Common wheat (Triticum aestivum) flour albumin/globulin proteome: varieties grown at location OLI

Full-kernel flour from a panel of common wheat varieties grown at one field site (OLI) was extracted for the water- and salt-soluble albumin/globulin fraction. Proteins were digested and measured by short-gradient data-independent LC-MS. A labeled QconCAT standard was spiked in for absolute quantification of the amylase/trypsin inhibitors (ATIs), and the rest of the proteome was quantified label-free. ATIs are major soluble grain proteins that inhibit insect and mammalian digestive enzymes and are studied as triggers of wheat sensitivity.

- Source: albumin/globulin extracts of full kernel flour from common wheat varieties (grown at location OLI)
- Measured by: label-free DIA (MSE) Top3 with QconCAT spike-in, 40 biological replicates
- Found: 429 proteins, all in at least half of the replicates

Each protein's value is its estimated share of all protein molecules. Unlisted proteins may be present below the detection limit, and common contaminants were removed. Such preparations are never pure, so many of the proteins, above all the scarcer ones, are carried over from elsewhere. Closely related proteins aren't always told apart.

1. P01085 – Alpha-amylase inhibitor 0.19  76000 ppm
2. P17314 – Alpha-amylase/trypsin inhibitor CM3  75000 ppm
3. P01084 – Alpha-amylase inhibitor 0.53  35000 ppm
4. P24296 – Non-specific lipid-transfer protein  30000 ppm
5. Gsp-1D – Grain softness protein  28000 ppm
6. LOC123094045 – Beta-amylase  24000 ppm
7. LOC542894 – Bifunctional inhibitor/plant lipid transfer protein/seed storage helical domain-containing protein  24000 ppm
8. IMA1 – Alpha-amylase inhibitor 0.28  23000 ppm, found in 33 of 40
9. LOC123098890 – AAI domain-containing protein  21000 ppm
10. wtai-CM1 – Alpha amylase inhibitor CM1  20000 ppm
11. P82900 – Non-specific lipid-transfer protein 2G  20000 ppm
12. LOC123090599 – Cupin type-1 domain-containing protein  19000 ppm
13. wtai-CM2 – Putative alpha-amylase inhibitor CM2  19000 ppm, found in 39 of 40
14. LOC542981 – Monomeric alpha-amylase inhibitor  19000 ppm, found in 30 of 40
15. LOC123095638 – Cupin type-1 domain-containing protein  18000 ppm
16. LOC123105370 – Cupin type-1 domain-containing protein  17000 ppm
17. Q4U1A3 – Dimeric alpha-amylase inhibitor  16000 ppm
18. A0A3B6LV31 – rRNA N-glycosidase  14000 ppm
19. LOC543294 – AAI domain-containing protein  14000 ppm
20. LOC123123158 – Cupin type-1 domain-containing protein  13000 ppm
21. PR4A – Wheatwin-1  13000 ppm
22. LOC123090601 – Cupin type-1 domain-containing protein  12000 ppm
23. LOC542896 – Beta-amylase  11000 ppm
24. D2KFG9 – Gliadin/avenin-like seed protein  11000 ppm
25. LOC123113644 – Cupin type-1 domain-containing protein  11000 ppm
26. P16347 – Endogenous alpha-amylase/subtilisin inhibitor  11000 ppm
27. LOC123095639 – Cupin type-1 domain-containing protein  9800 ppm
28. Q4Z8L7 – Class II chitinase  9700 ppm
29. P62785 – Histone H4 variant TH011  8100 ppm
30. LOC123083170 – Peroxidase  7900 ppm
31. LOC123164258 – chitinase  7400 ppm
32. A4ZJ03 – Monomeric alpha-amylase inhibitor  6900 ppm, found in 38 of 40
33. Q7X9M2 – Beta-amylase  6600 ppm
34. P82901 – Non-specific lipid-transfer protein 2P  6600 ppm
35. LOC123110140 – Thaumatin-like protein  6300 ppm
36. TRAES_3BF041000060CFD_c1 – Protein kinase domain-containing protein  6100 ppm
37. LOC123102968 – AAI domain-containing protein  6000 ppm
38. P83207 – Chymotrypsin inhibitor WCI  6000 ppm
39. LOC123099243 – Beta-amylase  5800 ppm, found in 39 of 40
40. Gsp1A – GSP-1 Grain Softness Protein  5500 ppm
41. Gsp1B – Grain softness protein  5000 ppm
42. R9YQY9 – Low-molecular-weight glutenin subunit Glu-D3  5000 ppm
43. LOC543413 – Uncharacterized protein  4800 ppm
44. PR4 – Pathogenesis-related protein 4  4700 ppm
45. J7K291 – Alpha purothionin  4300 ppm
46. LOC123158906 – chitinase  4200 ppm
47. LOC123184531 – AAI domain-containing protein  4100 ppm
48. LOC123150111 – Peroxidase  3900 ppm
49. LOC123095072 – AAI domain-containing protein  3700 ppm
50. LOC123052759 – Em protein  3500 ppm
51. CAMPLR22A2D_LOCUS2985 – Histone H3  3500 ppm
52. LOC123166769 – Peroxiredoxin  3400 ppm
53. LOC123097754 – Gamma-interferon-inducible lysosomal thiol reductase  3200 ppm
54. LOC100037548 – SERPIN domain-containing protein  3100 ppm
55. Q0Q5E3 – Globulin 1  2900 ppm
56. LOC123161966 – Thaumatin-like protein  2900 ppm
57. m-2 – M-2  2800 ppm
58. Q0Q5D9 – Globulin 1  2800 ppm
59. A0A3B5YTB0 – Bifunctional inhibitor/plant lipid transfer protein/seed storage helical domain-containing protein  2800 ppm
60. LOC543205 – SHSP domain-containing protein  2700 ppm
61. LOC123169965 – AAI domain-containing protein  2600 ppm
62. LOC123085462 – Heat shock cognate 70 kDa protein  2300 ppm
63. A0A3B6FHE6 – AAI domain-containing protein  2300 ppm
64. Q0Q5D4 – Globulin 1  2300 ppm
65. LOC542887 – Thaumatin-like protein  2200 ppm
66. LOC123164256 – Chitin-binding type-1 domain-containing protein  2100 ppm
67. I6PWK7 – Dimeric alpha-amylase inhibitor  2100 ppm, found in 30 of 40
68. LOC123150303 – Bifunctional inhibitor/plant lipid transfer protein/seed storage helical domain-containing protein  2100 ppm
69. LOC123046090 – Uncharacterized protein  2000 ppm, found in 36 of 40
70. wmai-0.28 – Putative alpha-amylase inhibitor 0.28  2000 ppm, found in 34 of 40
71. WZCI – Serpin-Z1A  1900 ppm, found in 39 of 40
72. LOC123100798 – AAI domain-containing protein  1900 ppm
73. AVNLA – Avenin-like a1  1800 ppm
74. LOC543084 – Uncharacterized protein  1800 ppm
75. P27807 – Histone H2B.1  1800 ppm
76. Pinb-D1 – Puroindoline b protein  1800 ppm, found in 38 of 40
77. LOC123108206 – rRNA N-glycosidase  1800 ppm
78. LOC123093119 – Cupin type-1 domain-containing protein  1700 ppm
79. LOC123182436 – Calmodulin  1700 ppm
80. bd27k – Tri a Bd 27K  1700 ppm, found in 36 of 40
81. LOC123190733 – Uncharacterized protein  1700 ppm
82. CAMPLR22A2D_LOCUS1074 – Superoxide dismutase  1700 ppm
83. EM – Em protein  1700 ppm
84. A0A3B6GUP3 – Heat shock protein 70  1700 ppm
85. A0A3B5YQP1 – Chymotrypsin inhibitor-2  1600 ppm
86. LOC123098392 – Cupin type-1 domain-containing protein  1600 ppm
87. LOC123122480 – Secretory protein  1600 ppm
88. LOC123180370 – Uncharacterized protein  1600 ppm
89. A0A3B6ET46 – Histone H2A  1600 ppm
90. LOC123157961 – Aldose 1-epimerase  1500 ppm
91. A7UME2 – Xylanase inhibitor 725ACCN  1500 ppm
92. A0A1D5UB33 – AAI domain-containing protein  1500 ppm
93. A0A3B6ASA5 – Superoxide dismutase  1400 ppm
94. LOC123136851 – Aldo_ket_red domain-containing protein  1400 ppm
95. LOC123074592 – Uncharacterized protein  1400 ppm
96. LOC543476 – Uncharacterized protein  1400 ppm
97. glo-3B – Globulin 3B  1400 ppm
98. LOC123119121 – phosphopyruvate hydratase  1300 ppm
99. LOC123131748 – Uncharacterized protein  1300 ppm
100. LOC123125679 – Bifunctional inhibitor/plant lipid transfer protein/seed storage helical domain-containing protein  1300 ppm
101. LOC123081860 – Gamma-interferon-inducible lysosomal thiol reductase  1300 ppm
102. DHAR – Dehydroascorbate reductase  1300 ppm
103. xip – Xylanase inhibitor protein  1300 ppm
104. H2A-2 – Protein H2A.5  1300 ppm
105. LOC123087893 – Uncharacterized protein  1300 ppm, found in 38 of 40
106. l-1 – L-1  1300 ppm
107. LOC123054223 – Uncharacterized protein  1300 ppm
108. LMW-GS – Low-molecular-weight glutenin subunit  1300 ppm, found in 39 of 40
109. P02276 – Histone H2A.2.1  1300 ppm
110. xiI – Xylanase inhibitor  1200 ppm
111. PDI – Protein disulfide-isomerase  1200 ppm
112. A0A3B6EHD5 – Uncharacterized protein  1200 ppm
113. LOC123181082 – Malate dehydrogenase  1200 ppm
114. LOC123167639 – Peroxidase  1200 ppm, found in 24 of 40
115. Gbl1 – Storage protein  1200 ppm
116. ALPb-4A1 – Type-b avenin-like protein  1200 ppm
117. LOC123104746 – UTP--glucose-1-phosphate uridylyltransferase  1200 ppm
118. A0A3B6FXA4 – Peptidase A1 domain-containing protein  1200 ppm
119. LOC123164110 – lactoylglutathione lyase  1200 ppm
120. TRAES_3BF079100070CFD_c1 – Triosephosphate isomerase, cytosolic  1100 ppm
121. Q94G97 – Gamma-gliadin  1100 ppm, found in 35 of 40
122. A0A286QT77 – Avenin-like protein A5  1100 ppm
123. LOC123144162 – Phosphoglycerate kinase  1100 ppm
124. LOC123113720 – H15 domain-containing protein  1100 ppm
125. Agp1 – Glucose-1-phosphate adenylyltransferase  1100 ppm
126. LOC123081690 – Cupin type-1 domain-containing protein  1100 ppm
127. LOC123182352 – Aldo_ket_red domain-containing protein  1100 ppm
128. LOC123125277 – Knot1 domain-containing protein  1100 ppm
129. LOC123083417 – Bifunctional inhibitor/plant lipid transfer protein/seed storage helical domain-containing protein  1000 ppm
130. LOC123181274 – Ubiquitin-like domain-containing protein  1000 ppm
131. CyP3 – Peptidyl-prolyl cis-trans isomerase  1000 ppm
132. wrsi5-1 – BOWMAN_BIRK domain-containing protein  1000 ppm
133. LOC123185452 – Desiccation-related protein PCC13-62  1000 ppm
134. LOC123098555 – Uncharacterized protein  990 ppm
135. LOC123128248 – Nucleoside diphosphate kinase  990 ppm
136. Q9SWU3 – Histone H1 WH1A.1  970 ppm
137. LOC123143676 – Uncharacterized protein  960 ppm
138. A0A3B6B2R3 – Alpha-amylase/subtilisin inhibitor  950 ppm
139. 35D7.3 – Oleosin  940 ppm
140. LOC542857 – Protein disulfide-isomerase  930 ppm
141. LOC542987 – Triosephosphate isomerase, cytosolic  920 ppm
142. LOC100415882 – Glyceraldehyde-3-phosphate dehydrogenase  910 ppm
143. LOC123125934 – BOWMAN_BIRK domain-containing protein  910 ppm
144. rgp – Glycosyltransferase 75  900 ppm
145. LOC100415825 – SERPIN domain-containing protein  900 ppm
146. LOC123127640 – lactoylglutathione lyase  890 ppm, found in 36 of 40
147. TRAES_3BF093200170CFD_c1 – Uncharacterized protein  880 ppm
148. LOC123066247 – Uncharacterized protein  880 ppm
149. P81713 – Bowman-Birk type trypsin inhibitor  870 ppm, found in 32 of 40
150. LOC123098001 – Ubiquitin-like domain-containing protein  870 ppm, found in 32 of 40
151. ltp7.1b – Type 2 non specific lipid transfer protein  870 ppm
152. LOC542830 – Secretory protein  860 ppm, found in 33 of 40
153. LOC100415869 – Peroxiredoxin  850 ppm
154. A0A3B6TW80 – Knottins-like domain-containing protein  850 ppm
155. LOC123148883 – AAI domain-containing protein  850 ppm
156. glu-3 – Low molecular weight glutenin subunit  850 ppm
157. FBA14 – Fructose-bisphosphate aldolase  840 ppm
158. A0A3B6LRT8 – Histone H2B  820 ppm
159. LOC123100025 – VOC domain-containing protein  810 ppm, found in 36 of 40
160. CAMPLR22A2D_LOCUS1202 – 4-hydroxy-7-methoxy-3-oxo-3,4-dihydro-2H-1,4-benzoxazin-2-yl glucosidebeta-D-glucosidase  810 ppm
161. LOC123059798 – Uncharacterized protein  800 ppm
162. B5A8A6 – Glutaredoxin  790 ppm
163. LOC123040769 – Cysteine proteinase inhibitor  790 ppm
164. P0CZ08 – Avenin-like a3  780 ppm, found in 26 of 40
165. A0A3B5ZMV0 – Chymotrypsin inhibitor-2  770 ppm, found in 38 of 40
166. A0A3B5Y316 – Non-specific lipid-transfer protein  770 ppm
167. LOC123182917 – Uncharacterized protein  770 ppm
168. LOC123049859 – Uncharacterized protein  760 ppm
169. FBA16 – Fructose-bisphosphate aldolase  750 ppm
170. PER1 – 1-Cys peroxiredoxin PER1  750 ppm
171. LOC123045995 – Glutaredoxin domain-containing protein  750 ppm
172. LOC123146008 – Peptidase A1 domain-containing protein  740 ppm
173. TRAES_3BF048500040CFD_c1 – Uncharacterized protein  740 ppm
174. LOC123104189 – Uncharacterized protein  740 ppm
175. LOC123087337 – Zeamatin-like protein  740 ppm
176. LOC123130458 – Ubiquitin-like domain-containing protein  730 ppm
177. A0A3B5Z0I8 – Uncharacterized protein  720 ppm
178. LOC123096020 – Dehydrin  710 ppm
179. A0A3B6KHW7 – Oil body-associated protein 1A  700 ppm
180. TRAES_3BF153400060CFD_c1 – 40S ribosomal protein S28  690 ppm
181. LOC101290610 – 4-hydroxy-7-methoxy-3-oxo-3,4-dihydro-2H-1,4-benzoxazin-2-yl glucosidebeta-D-glucosidase  690 ppm
182. ald – Fructose-bisphosphate aldolase  680 ppm
183. I0AW29 – Superoxide dismutase  670 ppm
184. E6Y2L2 – Salt tolerant correlative protein  670 ppm
185. LOC123122378 – Knot1 domain-containing protein  670 ppm, found in 39 of 40
186. GAPC8 – Glyceraldehyde-3-phosphate dehydrogenase  670 ppm
187. LOC123097018 – AAI domain-containing protein  670 ppm
188. LOC123107821 – SMP domain-containing protein  660 ppm
189. P20159 – Defensin-like protein 2  650 ppm
190. LOC123081859 – Gamma-interferon-inducible lysosomal thiol reductase  640 ppm, found in 33 of 40
191. P30569 – EC protein I/II  630 ppm
192. LOC123099930 – Cupin type-1 domain-containing protein  630 ppm
193. LOC123092591 – Uncharacterized protein  620 ppm
194. A0A3B6DFQ8 – Tr-type G domain-containing protein  620 ppm, found in 29 of 40
195. Em-D1 – Em protein  620 ppm
196. LOC123092206 – Cupin type-1 domain-containing protein  610 ppm
197. LOC123110114 – phosphopyruvate hydratase  610 ppm
198. LOC542820 – Uncharacterized protein  610 ppm
199. TRAES_3BF066700080CFD_c1 – SHSP domain-containing protein  610 ppm
200. LOC123183216 – Malate dehydrogenase  610 ppm
201. TRAES_3BF027700130CFD_c1 – EF-hand domain-containing protein  610 ppm
202. LOC123043654 – PH domain-containing protein  610 ppm
203. 14R2 – 14-3-3 protein  610 ppm
204. tlxi – Thaumatin-like xylanase inhibitor  600 ppm
205. TRAES_3BF065400210CFD_c1 – Pectin acetylesterase  600 ppm
206. LOC123151325 – SMP domain-containing protein  600 ppm
207. LOC123056755 – BOWMAN_BIRK domain-containing protein  600 ppm
208. LOC123141109 – Endoglucanase  590 ppm
209. LOC123096920 – RNA helicase  590 ppm
210. A0A3B6SMC2 – Ubiquitin-like domain-containing protein  590 ppm
211. LOC123095197 – SMP domain-containing protein  580 ppm
212. D2KFH1 – Avenin-like a4  580 ppm, found in 37 of 40
213. LOC123088391 – AAI domain-containing protein  580 ppm, found in 37 of 40
214. Q9ST58 – Serpin-Z1C  570 ppm
215. LOC123088596 – Bifunctional inhibitor/plant lipid transfer protein/seed storage helical domain-containing protein  570 ppm, found in 37 of 40
216. LOC123132047 – Endoglucanase  570 ppm
217. A0A0E3UR77 – Alpha-gliadin  570 ppm, found in 39 of 40
218. LOC123092582 – Heat shock cognate 70 kDa protein  570 ppm, found in 38 of 40
219. Q6XEB8 – Malate dehydrogenase  550 ppm
220. LOC123105027 – Beta-glucosidase  550 ppm
221. B0FRH4 – Aspartate aminotransferase  550 ppm
222. Pgk-2 – Phosphoglycerate kinase  540 ppm
223. LOC123176155 – rRNA N-glycosidase  530 ppm
224. A0A3B5XV32 – Cupin type-1 domain-containing protein  530 ppm
225. D2KFH0 – Gliadin/avenin-like seed protein  530 ppm, found in 30 of 40
226. LOC123125486 – Dehydrin  530 ppm
227. HMW-GS – High molecular weight glutenin subunit Dx5  520 ppm, found in 38 of 40
228. LOC123081580 – Uncharacterized protein  510 ppm
229. LOC123084873 – SMP domain-containing protein  510 ppm
230. LOC100146095 – Cupin type-1 domain-containing protein  510 ppm
231. B2CGM5 – Triticin  510 ppm
232. LOC123096345 – Alcohol dehydrogenase ADH1A  510 ppm
233. A0A3B6N0E5 – Glutathione S-transferase  500 ppm
234. A0A3B6I318 – Tr-type G domain-containing protein  500 ppm
235. LOC123169159 – Uncharacterized protein  490 ppm
236. LOC123165904 – SMP domain-containing protein  490 ppm, found in 39 of 40
237. LOC123186422 – Plant antimicrobial peptide domain-containing protein  490 ppm
238. LOC123181816 – NAC-A/B domain-containing protein  490 ppm
239. LMW-m – LMW-m glutenin subunit 38  480 ppm
240. CAMPLR22A2D_LOCUS1134 – Cysteine proteinase inhibitor  480 ppm
241. LOC123167245 – Seed maturation protein  480 ppm, found in 31 of 40
242. Q6T484 – Class I chitinase  470 ppm, found in 39 of 40
243. LOC123044617 – Beta-amylase  470 ppm
244. LOC123097868 – Histone H2A  460 ppm
245. Gli-1 – Delta gliadin-D1  460 ppm, found in 35 of 40
246. LOC123074307 – Uncharacterized protein  460 ppm
247. LOC123060025 – 14_3_3 domain-containing protein  460 ppm
248. LOC123085550 – Elongation factor 1-alpha  460 ppm
249. FBA13 – Fructose-bisphosphate aldolase  450 ppm, found in 39 of 40
250. LOC123094127 – Histone domain-containing protein  450 ppm, found in 30 of 40
251. TRAES_3BF065400220CFD_c1 – Pectin acetylesterase  450 ppm
252. LOC123081904 – Uncharacterized protein  450 ppm
253. LOC123094953 – VOC domain-containing protein  440 ppm
254. LOC123097291 – 14_3_3 domain-containing protein  440 ppm
255. LOC606341 – Ribosomal protein P1  430 ppm
256. LOC123128089 – 60S ribosomal protein L12  430 ppm
257. LOC123180304 – Uncharacterized protein  430 ppm
258. LOC123052269 – Nucleoside diphosphate kinase  420 ppm, found in 35 of 40
259. TRAES_3BF012600100CFD_c1 – Phytocyanin domain-containing protein  420 ppm
260. LEA5 – LEA protein  420 ppm
261. LOC123046944 – Adenosylhomocysteinase  420 ppm
262. MnSOD – Superoxide dismutase  410 ppm
263. LOC123104012 – Uncharacterized protein  400 ppm
264. LOC123074463 – Uncharacterized protein  400 ppm
265. LOC123182837 – Uncharacterized protein  400 ppm
266. LOC123110141 – Thaumatin-like protein  400 ppm, found in 23 of 40
267. LOC123182954 – ATP synthase subunit beta  400 ppm
268. TRAES_3BF102200080CFD_c1 – Histone domain-containing protein  390 ppm
269. LOC123060376 – KH type-2 domain-containing protein  390 ppm
270. LOC123102003 – phosphopyruvate hydratase  390 ppm, found in 23 of 40
271. FBA11 – Fructose-bisphosphate aldolase  380 ppm, found in 31 of 40
272. A0A3B6LFI2 – 5-methyltetrahydropteroyltriglutamate--homocysteine S-methyltransferase  380 ppm
273. A0A3B6SP24 – Purple acid phosphatase  380 ppm, found in 37 of 40
274. WAP1 – Aspartic proteinase  380 ppm
275. A0A3B5ZW36 – Uncharacterized protein  380 ppm
276. A0A3B6PG25 – cellulase  380 ppm
277. LOC123150971 – Caffeoyl-CoA O-methyltransferase  380 ppm
278. A0A3B5YRZ8 – Uncharacterized protein  380 ppm, found in 38 of 40
279. LOC123071367 – Heat shock cognate 70 kDa protein  370 ppm, found in 39 of 40
280. TSA – 2-Cys peroxiredoxin BAS1, chloroplastic  370 ppm
281. LOC123094861 – Uncharacterized protein  370 ppm
282. A0A3B6DPL3 – Peroxidase  370 ppm
283. LOC123151259 – Sucrose synthase  360 ppm
284. LOC543105 – Carboxypeptidase  360 ppm
285. LOC123174596 – Uncharacterized protein  360 ppm, found in 33 of 40
286. LOC123059529 – Peroxidase  360 ppm
287. Xip-III – Xylanase inhibitor XIP-III  360 ppm
288. Q9S876 – Non-specific lipid-transfer protein  360 ppm
289. LOC123148127 – Glyco_hydro_18 domain-containing protein  360 ppm, found in 38 of 40
290. LOC123085798 – Cupin type-1 domain-containing protein  360 ppm
291. A0A3B5ZPT1 – Aminotran_1_2 domain-containing protein  350 ppm
292. A0A3B6SQW0 – Bifunctional inhibitor/plant lipid transfer protein/seed storage helical domain-containing protein  350 ppm
293. LOC100037540 – Carboxypeptidase  350 ppm
294. Q1ZZT4 – Low-molecular-weight glutenin subunit  340 ppm
295. Q43691 – Trypsin/alpha-amylase inhibitor CMX2  340 ppm
296. LOC123051373 – Elongation factor 1-alpha  340 ppm, found in 38 of 40
297. LOC123099942 – Uncharacterized protein  340 ppm, found in 34 of 40
298. Glu-A3 – Low molecular weight glutenin  340 ppm, found in 31 of 40
299. LOC123122202 – PKS_ER domain-containing protein  330 ppm, found in 38 of 40
300. Tahsp17.3 – Heat shock protein 17.3  330 ppm
301. LOC543421 – HSP17  330 ppm
302. LOC123187827 – Cupin type-1 domain-containing protein  330 ppm
303. A0A3B6PND7 – Ribosomal_L11_N domain-containing protein  330 ppm, found in 39 of 40
304. O64394 – Thioredoxin H-type  330 ppm
305. LOC123137160 – 60S ribosomal protein L6  320 ppm
306. P93692 – Serpin-Z2B  310 ppm
307. TRAES_3BF073600030CFD_c1 – Peroxiredoxin  310 ppm
308. A0A3B6KVB9 – AAI domain-containing protein  310 ppm, found in 39 of 40
309. LOC123107426 – PKS_ER domain-containing protein  310 ppm, found in 35 of 40
310. LOC123185929 – Uncharacterized protein  300 ppm
311. LOC123075844 – Peroxidase  300 ppm
312. A0A3B6HVU8 – Non-specific lipid-transfer protein  300 ppm
313. LOC123160238 – Gp_dh_N domain-containing protein  300 ppm
314. PINA – Puroindoline-A  300 ppm
315. xi-IIB – Xylanase inhibitor  300 ppm
316. LOC123085748 – PH domain-containing protein  300 ppm
317. A0A3B6AUT2 – Sucrose synthase  290 ppm, found in 39 of 40
318. A0A3B5XUE9 – Knot1 domain-containing protein  290 ppm
319. TRAES_3BF087800010CFD_c1 – Malate dehydrogenase  290 ppm
320. LOC123092252 – Ricin B-type lectin domain-containing protein  290 ppm, found in 39 of 40
321. P93790 – Low-molecular-weight glutenin storage protein  280 ppm, found in 36 of 40
322. LOC123169573 – Uncharacterized protein  280 ppm, found in 38 of 40
323. LOC123078729 – Peptidase A1 domain-containing protein  280 ppm
324. TH153 – Histone H2B.4  280 ppm, found in 37 of 40
325. LOC123180632 – DCD domain-containing protein  280 ppm
326. LOC123141180 – Uncharacterized protein  280 ppm, found in 39 of 40
327. H9NAV2 – Chloroplast Cu/Zn superoxide dismutase  280 ppm
328. rps20 – Ribosomal protein S20  280 ppm, found in 39 of 40
329. LOC123058513 – Uncharacterized protein  280 ppm, found in 24 of 40
330. LOC123124702 – Oleosin  280 ppm
331. LOC123051550 – PA domain-containing protein  270 ppm
332. LOC123044614 – Beta-amylase  270 ppm, found in 39 of 40
333. A0A3B6HQA5 – SHSP domain-containing protein  270 ppm, found in 39 of 40
334. LMW-i – LMW-i glutenin subunit 37  270 ppm, found in 37 of 40
335. LOC123116966 – SMP domain-containing protein  270 ppm, found in 37 of 40
336. P20158 – Defensin-like protein 1  260 ppm, found in 22 of 40
337. LOC123185520 – SHSP domain-containing protein  260 ppm, found in 39 of 40
338. Clo1-B – Caleosin  260 ppm, found in 31 of 40
339. rab – Rab protein  260 ppm, found in 39 of 40
340. LOC123125547 – SMP domain-containing protein  260 ppm, found in 39 of 40
341. Glu-1By9 – HMW glutenin subunit 1By9  260 ppm, found in 39 of 40
342. Hsp90.1-A1 – Heat shock protein 90  260 ppm
343. LOC123152239 – Peroxidase  260 ppm, found in 29 of 40
344. LOC123081835 – VOC domain-containing protein  260 ppm, found in 35 of 40
345. LOC123117464 – rRNA N-glycosidase  260 ppm, found in 31 of 40
346. LOC542992 – Glutathione S-transferase  250 ppm
347. LOC123187684 – 4-hydroxy-7-methoxy-3-oxo-3,4-dihydro-2H-1,4-benzoxazin-2-yl glucosidebeta-D-glucosidase  250 ppm
348. LOC123100045 – SHSP domain-containing protein  250 ppm, found in 28 of 40
349. LOC123186036 – Uncharacterized protein  250 ppm, found in 39 of 40
350. LOC542835 – Chaperone protein ClpB1  240 ppm
351. LOC123103374 – 40S ribosomal protein S19  240 ppm, found in 35 of 40
352. pdil4-1 – Putative PDI-like protein  240 ppm
353. Q03968 – Late embryogenesis abundant protein, group 3  240 ppm
354. LOC543318 – Beta-amylase  240 ppm, found in 33 of 40
355. LOC123139369 – Peptidase A1 domain-containing protein  240 ppm, found in 34 of 40
356. CAMPLR22A2D_LOCUS3277 – 14_3_3 domain-containing protein  230 ppm
357. SOD1.2 – Superoxide dismutase  230 ppm
358. PGM – Phosphoglucomutase  230 ppm
359. LOC543328 – phosphoenolpyruvate carboxylase  230 ppm
360. LOC123181590 – AA_TRNA_LIGASE_II domain-containing protein  230 ppm
361. LOC123117470 – rRNA N-glycosidase  220 ppm
362. LOC123187619 – Cysteine proteinase inhibitor  220 ppm
363. Q8H737 – Lmw-gs  220 ppm, found in 38 of 40
364. LOC123084904 – Uncharacterized protein  220 ppm
365. K7WVC4 – Gamma-gliadin  220 ppm, found in 37 of 40
366. LOC123164598 – Uncharacterized protein  210 ppm, found in 37 of 40
367. Glu-B1 – High-molecular-weight glutenin subunit Bx17  210 ppm, found in 34 of 40
368. A0A3B6NTB1 – AAI domain-containing protein  210 ppm, found in 38 of 40
369. P30570 – EC protein III  200 ppm
370. LOC123112724 – PKS_ER domain-containing protein  200 ppm, found in 24 of 40
371. A0A3B6ED63 – WHy domain-containing protein  200 ppm
372. LOC123098121 – Purple acid phosphatase  190 ppm
373. TTHV – Type-5 thionin  190 ppm, found in 38 of 40
374. LOC123166928 – Elongation factor 1-gamma 2  180 ppm, found in 32 of 40
375. glu – High molecular weight glutenin subunit  180 ppm, found in 38 of 40
376. A0A3B6H2L0 – Peroxidase  180 ppm
377. A0A3B5Y6R3 – Uncharacterized protein  180 ppm
378. LOC543319 – Heat shock protein 90  180 ppm, found in 37 of 40
379. Q9LDX4 – Thioredoxin  180 ppm
380. LOC123169837 – 60S acidic ribosomal protein P0  180 ppm, found in 39 of 40
381. LOC123112359 – Heat shock protein 90  180 ppm, found in 39 of 40
382. A0A023W594 – Endochitinase  180 ppm
383. A0A3B6TL27 – Uncharacterized protein  180 ppm, found in 35 of 40
384. LOC123191086 – Uncharacterized protein  180 ppm, found in 39 of 40
385. glo-3C – Globulin 3C  170 ppm, found in 23 of 40
386. LOC123185508 – Endoglucanase  170 ppm
387. Q8W192 – Dehydrin WZY1-1  170 ppm, found in 38 of 40
388. A0A0K0KDM6 – High molecular weight glutenin subunit 1Dy3  160 ppm, found in 37 of 40
389. Gli-B2-11 – Alpha-gliadin  160 ppm, found in 23 of 40
390. LOC123186559 – O-methyltransferase domain-containing protein  160 ppm, found in 30 of 40
391. LOC123124146 – SMP domain-containing protein  160 ppm, found in 30 of 40
392. LOC123094493 – SERPIN domain-containing protein  160 ppm, found in 37 of 40
393. LOC123160303 – Uncharacterized protein  160 ppm, found in 34 of 40
394. A0A3B6FM80 – Tr-type G domain-containing protein  160 ppm
395. LOC542972 – Sucrose synthase  150 ppm, found in 28 of 40
396. LOC123056724 – BOWMAN_BIRK domain-containing protein  150 ppm, found in 38 of 40
397. A0A3B6HW41 – Dehydrin  150 ppm, found in 34 of 40
398. A0A3B6PLG3 – Aldedh domain-containing protein  150 ppm
399. LOC123169359 – Histone H2A  150 ppm, found in 34 of 40
400. A0A3B6EI40 – Malic enzyme  130 ppm, found in 35 of 40
401. CAMPLR22A2D_LOCUS3102 – Endoglucanase  130 ppm
402. LOC123164255 – Chitin-binding type-1 domain-containing protein  130 ppm, found in 34 of 40
403. waxy – Starch synthase, chloroplastic/amyloplastic  130 ppm, found in 29 of 40
404. LOC123166818 – Uncharacterized protein  120 ppm
405. A0A3B6EAS3 – Bowman-Birk serine protease inhibitors family domain-containing protein  120 ppm, found in 33 of 40
406. HMW-G – High molecular weight glutenin  120 ppm
407. LOC123141024 – Glyco_hydro_18 domain-containing protein  120 ppm, found in 21 of 40
408. A0A3B6NKJ0 – Histone H2A  120 ppm
409. Gsp1 – GSP1  120 ppm, found in 30 of 40
410. LOC123079252 – UDP-arabinopyranose mutase  120 ppm
411. A0A3B5ZR32 – Glyoxalase I  120 ppm, found in 37 of 40
412. LOC123160549 – Eukaryotic initiation factor eIF4A  120 ppm, found in 26 of 40
413. LOC123106366 – Thaumatin-like protein  110 ppm, found in 25 of 40
414. FBA17 – Fructose-bisphosphate aldolase  100 ppm, found in 22 of 40
415. LOC732704 – Gamma-interferon-inducible lysosomal thiol reductase  100 ppm
416. TRAES_3BF066900080CFD_c1 – Malic enzyme  97 ppm, found in 37 of 40
417. A0A455QRK2 – Alpha-gliadin  90 ppm, found in 26 of 40
418. LEA4 – LEA protein  88 ppm, found in 25 of 40
419. LOC123094911 – Gamma-interferon-inducible lysosomal thiol reductase  82 ppm, found in 20 of 40
420. LOC123086014 – 14_3_3 domain-containing protein  80 ppm, found in 30 of 40
421. LOC123105269 – SERPIN domain-containing protein  79 ppm, found in 24 of 40
422. Q9ZR48 – Beta-amylase  78 ppm, found in 22 of 40
423. GluA3-312 – Low-molecular-weight glutenin subunit  73 ppm, found in 27 of 40
424. Glu-B3 – Low molecular weight glutenin  72 ppm, found in 32 of 40
425. LOC123070845 – Heat shock protein 70  66 ppm, found in 32 of 40
426. A0A3B6N0S7 – rRNA N-glycosidase  51 ppm, found in 20 of 40
427. LOC123148378 – Peroxiredoxin  47 ppm, found in 24 of 40
428. LOC123106376 – SMP domain-containing protein  37 ppm, found in 22 of 40
429. A0A3B6TFV2 – Aldose 1-epimerase  36 ppm, found in 23 of 40

The values are percentage shares of the measured protein, not absolute amounts. The most abundant entries are amylase/trypsin inhibitors, including the 0.19, 0.28 and 0.53 inhibitors and the CM-type subunits, along with non-specific lipid-transfer proteins and grain softness proteins, as expected for the soluble fraction of wheat flour. Cupin-type storage globulins, beta-amylases and defence proteins such as chitinases and wheatwin follow. Gliadins and low-molecular-weight glutenins are minor entries because they are largely insoluble under this extraction.